## TIMP2-TurboID versus secreted TurboID in PMA-treated human HT1080 cells

HT1080 fibrosarcoma cells were stimulated with the phorbol ester PMA, which activates protein kinase C and raises matrix metalloproteinase activity. The cells secreted either TIMP2 with TurboID at its C-terminus or TurboID alone. Biotinylated extracellular proteins were then isolated with streptavidin and compared.

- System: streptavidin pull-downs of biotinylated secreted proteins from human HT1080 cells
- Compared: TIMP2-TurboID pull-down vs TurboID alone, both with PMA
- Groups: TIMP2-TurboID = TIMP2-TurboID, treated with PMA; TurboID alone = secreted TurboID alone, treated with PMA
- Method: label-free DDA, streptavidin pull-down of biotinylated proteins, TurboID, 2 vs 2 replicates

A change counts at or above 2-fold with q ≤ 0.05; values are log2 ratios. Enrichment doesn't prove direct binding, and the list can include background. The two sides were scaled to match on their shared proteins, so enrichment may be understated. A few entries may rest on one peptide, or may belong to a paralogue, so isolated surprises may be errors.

Of 64 proteins tested, 1 was enriched.

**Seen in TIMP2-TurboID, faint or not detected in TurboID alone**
TIMP2 (Metalloproteinase inhibitor 2): 2/2 replicates.

TIMP2 itself is clearly enriched over the free ligase, confirming that the C-terminal fusion was secreted and captured.